# Small nuclear ribonucleoprotein F (Snrpf) in Rattus norvegicus

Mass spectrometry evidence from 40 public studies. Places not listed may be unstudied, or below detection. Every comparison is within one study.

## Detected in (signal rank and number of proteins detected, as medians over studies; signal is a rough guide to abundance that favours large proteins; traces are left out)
• heart primordium — #670 of 7200 (1 study)
• primitive heart tube — #910 of 7100 (1 study)
• lung — #950 of 7600 (2 studies, 660 to 1200)
• bone marrow mesenchymal stromal cells — #930 of 7300 (1 study)
• NR8383 cells — #920 of 6000 (1 study)
• cerebral cortex — #780 of 3900 (1 study)
• testis — #890 of 4400 (2 studies, 490 to 1300)
• glomerulus — #1100 of 6200 (1 study)
• thymus — #920 of 3800 (1 study)
• PC12 cells — #1000 of 3700 (2 studies, 890 to 1200)
• cultured neuronal cells — #1400 of 6300 (1 study)
• oligodendrocyte precursor cells — #1200 of 3400 (1 study)
• atrial cardiomyocytes — #1300 of 4400 (1 study)
• kidney tubules — #1600 of 5900 (1 study)
• ovary — #1000 of 2400 (1 study)
• INS-1E cells — #2300 of 10000 (1 study)
• astrocytes — #1500 of 3700 (1 study)
• frontal cortex — #1900 of 4800 (1 study)
• right atrium — #2000 of 5700 (1 study)
• skeletal muscle — #1700 of 3400 (1 study)
• cardiomyocytes — #2000 of 4700 (2 studies, 1200 to 2900)
• RCS cells — #1700 of 3400 (1 study)
• left ventricle — #2400 of 5400 (1 study)
• left atrium — #2400 of 5600 (1 study)
• heart left ventricle — #1900 of 3300 (2 studies, 1600 to 2200)
• heart — #2600 of 5400 (2 studies, 1400 to 3800)
• liver — #2300 of 4100 (5 studies, 960 to 3300)
• kidney — #3100 of 7300 (3 studies, 1500 to 3400)
• right ventricle — #2700 of 5300 (1 study)
• INS-1 cells — #2700 of 5000 (1 study)
• hippocampus — #3300 of 6800 (4 studies, 1000 to 4500)
• Sertoli cells — #2900 of 4400 (1 study)
• submandibular gland — #3100 of 4700 (1 study)

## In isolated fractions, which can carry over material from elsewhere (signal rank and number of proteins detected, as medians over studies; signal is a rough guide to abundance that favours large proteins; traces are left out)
• forebrain, nucleus — #240 of 850 (1 study)
• INS-1E cells, nucleus — #1200 of 9300 (1 study)
• liver, microsomes — #1400 of 5400 (1 study)
• INS-1E cells, cytoplasm — #1900 of 6800 (1 study)

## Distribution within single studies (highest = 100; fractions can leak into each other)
• testis 100, lung 32, kidney 29, skeletal muscle 21
• fractions of INS-1E cells: nucleus 100, cytoplasm 30, whole 26, membranes 12

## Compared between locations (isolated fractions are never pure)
• Rattus norvegicus INS-1E cells | membrane fraction vs total lysate | 2.5× lower (n=3)
• Rattus norvegicus INS-1E cells | nucleus vs total lysate | 3.2× higher (n=3)
• Rattus norvegicus | testis vs kidney | 3.6× higher (n=4)